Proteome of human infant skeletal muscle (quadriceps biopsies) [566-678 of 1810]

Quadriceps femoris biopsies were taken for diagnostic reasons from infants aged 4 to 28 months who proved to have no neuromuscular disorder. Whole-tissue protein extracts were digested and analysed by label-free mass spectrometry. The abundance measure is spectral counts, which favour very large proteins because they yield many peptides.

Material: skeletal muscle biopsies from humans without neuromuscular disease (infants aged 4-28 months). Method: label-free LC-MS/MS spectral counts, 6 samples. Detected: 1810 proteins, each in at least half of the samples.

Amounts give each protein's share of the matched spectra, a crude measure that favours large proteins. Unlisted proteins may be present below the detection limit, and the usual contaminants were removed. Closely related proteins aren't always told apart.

gene name	accession	description	share (ppm)
MT-ND5	P03915	NADH-ubiquinone oxidoreductase chain 5	250
NDUFS4	O43181	NADH dehydrogenase [ubiquinone] iron-sulfur protein 4, mitochondrial	250
GC	P02774	Vitamin D-binding protein	250
IGHG3	P01860	Immunoglobulin heavy constant gamma 3	250
TMOD1	P28289	Tropomodulin-1	250
HNRNPU	Q00839	Heterogeneous nuclear ribonucleoprotein U	250
RPN2	P04844	Dolichyl-diphosphooligosaccharide--protein glycosyltransferase subunit 2	250
ACTR3	P61158	Actin-related protein 3	250
GSR	P00390	Glutathione reductase, mitochondrial	250
SCCPDH	Q8NBX0	Saccharopine dehydrogenase-like oxidoreductase	250
APOOL	Q6UXV4	MICOS complex subunit MIC27	250
CCT3	P49368	T-complex protein 1 subunit gamma	250
HUWE1	Q7Z6Z7	E3 ubiquitin-protein ligase HUWE1	240
SLC27A1	Q6PCB7	Long-chain fatty acid transport protein 1	240
RPL6	Q02878	Large ribosomal subunit protein eL6	240
ADH5	P11766	Alcohol dehydrogenase class-3	240
PSMB5	P28074	Proteasome subunit beta type-5	240
RPS10	P46783	Small ribosomal subunit protein eS10	240
TXN	P10599	Thioredoxin	240
PFN2	P35080	Profilin-2	240
ANK3	Q12955	Ankyrin-3	240
CAND1	Q86VP6	Cullin-associated NEDD8-dissociated protein 1	240
RPS2	P15880	Small ribosomal subunit protein uS5	240
PSMB4	P28070	Proteasome subunit beta type-4	240
LMNB2	Q03252	Lamin-B2	240
HINT1	P49773	Adenosine 5'-monophosphoramidase HINT1	240
RSU1	Q15404	Ras suppressor protein 1	240
C1QBP	Q07021	Complement component 1 Q subcomponent-binding protein, mitochondrial	240
RPS18	P62269	Small ribosomal subunit protein uS13	240
PSMC2	P35998	26S proteasome regulatory subunit 7	240
IGHG2	P01859	Immunoglobulin heavy constant gamma 2	240
COL3A1	P02461	Collagen alpha-1(III) chain	240
UBE2V2	Q15819	Ubiquitin-conjugating enzyme E2 variant 2	240
H3C1	P68431	Histone H3.1	240
PSMC1	P62191	26S proteasome regulatory subunit 4	240
FBLN5	Q9UBX5	Fibulin-5	240
NDUFS6	O75380	NADH dehydrogenase [ubiquinone] iron-sulfur protein 6, mitochondrial	230
SMTNL1	A8MU46	Smoothelin-like protein 1	230
PGD	P52209	6-phosphogluconate dehydrogenase, decarboxylating	230
PSMD6	Q15008	26S proteasome non-ATPase regulatory subunit 6	230
HIBCH	Q6NVY1	3-hydroxyisobutyryl-CoA hydrolase, mitochondrial	230
FYCO1	Q9BQS8	FYVE and coiled-coil domain-containing protein 1	230
JPH2	Q9BR39	Junctophilin-2	230
BZW2	Q9Y6E2	eIF5-mimic protein 1	230
GNAS	P63092	Guanine nucleotide-binding protein G(s) subunit alpha isoforms short	230
PHPT1	Q9NRX4	14 kDa phosphohistidine phosphatase	230
LAMP2	P13473	Lysosome-associated membrane glycoprotein 2	230
DBI	P07108	Acyl-CoA-binding protein	230
PSMA1	P25786	Proteasome subunit alpha type-1	230
NAPA	P54920	Alpha-soluble NSF attachment protein	230
DCTN2	Q13561	Dynactin subunit 2	230
TCAP	O15273	Telethonin	230
ASS1	P00966	Argininosuccinate synthase	230
ST13	P50502	Hsc70-interacting protein	230
MICOS13	Q5XKP0	MICOS complex subunit MIC13	230
ORM1	P02763	Alpha-1-acid glycoprotein 1	230
ATP1B1	P05026	Sodium/potassium-transporting ATPase subunit beta-1	230
PSMD3	O43242	26S proteasome non-ATPase regulatory subunit 3	230
GDI1	P31150	Rab GDP dissociation inhibitor alpha	230
ECI2	O75521	Enoyl-CoA delta isomerase 2	230
IQGAP1	P46940	Ras GTPase-activating-like protein IQGAP1	230
HBG2	P69892	Hemoglobin subunit gamma-2	230
GNB2	P62879	Guanine nucleotide-binding protein G(I)/G(S)/G(T) subunit beta-2	230
ME1	P48163	NADP-dependent malic enzyme	230
CPA3	P15088	Mast cell carboxypeptidase A	220
NDUFS7	O75251	NADH dehydrogenase [ubiquinone] iron-sulfur protein 7, mitochondrial	220
DNAJA2	O60884	DnaJ homolog subfamily A member 2	220
SCARB2	Q14108	Lysosome membrane protein 2	220
PSMB1	P20618	Proteasome subunit beta type-1	220
AKR1A1	P14550	Aldo-keto reductase family 1 member A1	220
RPS15A	P62244	Small ribosomal subunit protein uS8	220
HSPE1	P61604	10 kDa heat shock protein, mitochondrial	220
PSMB2	P49721	Proteasome subunit beta type-2	220
DNPEP	Q9ULA0	Aspartyl aminopeptidase	220
SYNPO	Q8N3V7	Synaptopodin	220
CAST	P20810	Calpastatin	220
S100A10	P60903	Protein S100-A10	220
ARHGDIA	P52565	Rho GDP-dissociation inhibitor 1	220
VAT1	Q99536	Synaptic vesicle membrane protein VAT-1 homolog	220
OPA1	O60313	Dynamin-like GTPase OPA1, mitochondrial	220
ARF1	P84077	ADP-ribosylation factor 1	220
MAP2K1	Q02750	Dual specificity mitogen-activated protein kinase kinase 1	220
RPL17	P18621	Large ribosomal subunit protein uL22	220
RPL10A	P62906	Large ribosomal subunit protein uL1	220
CAMK2D	Q13557	Calcium/calmodulin-dependent protein kinase type II subunit delta	220
CNDP2	Q96KP4	Cytosolic non-specific dipeptidase	220
ANXA4	P09525	Annexin A4	210
CMPK1	P30085	UMP-CMP kinase	210
BLVRA	P53004	Biliverdin reductase A	210
SGCB	Q16585	Beta-sarcoglycan	210
LACTB	P83111	Serine beta-lactamase-like protein LACTB, mitochondrial	210
HNRNPD	Q14103	Heterogeneous nuclear ribonucleoprotein D0	210
QARS1	P47897	Glutamine--tRNA ligase	210
PSMA5	P28066	Proteasome subunit alpha type-5	210
SUCLG2	Q96I99	Succinate--CoA ligase [GDP-forming] subunit beta, mitochondrial	210
H1-0	P07305	Histone H1.0	210
ILK	Q13418	Scaffold protein ILK	210
PSMC5	P62195	26S proteasome regulatory subunit 8	210
ARL8B	Q9NVJ2	ADP-ribosylation factor-like protein 8B	210
TKT	P29401	Transketolase	210
LAMA5	O15230	Laminin subunit alpha-5	210
PDLIM7	Q9NR12	PDZ and LIM domain protein 7	210
MT-ND1	P03886	NADH-ubiquinone oxidoreductase chain 1	210
ENDOD1	O94919	Endonuclease domain-containing 1 protein	210
COL18A1	P39060	Collagen alpha-1(XVIII) chain	210
RPL12	P30050	Large ribosomal subunit protein uL11	210
TWF2	Q6IBS0	Twinfilin-2	210
SMPX	Q9UHP9	Small muscular protein	210
MYL9	P24844	Myosin regulatory light polypeptide 9	210
UGGT1	Q9NYU2	UDP-glucose:glycoprotein glucosyltransferase 1	210
MT-CO1	P00395	Cytochrome c oxidase subunit 1	210
NDUFA2	O43678	NADH dehydrogenase [ubiquinone] 1 alpha subcomplex subunit 2	200
ALDH6A1	Q02252	Methylmalonate-semialdehyde/malonate-semialdehyde dehydrogenase [acylating], mitochondrial	200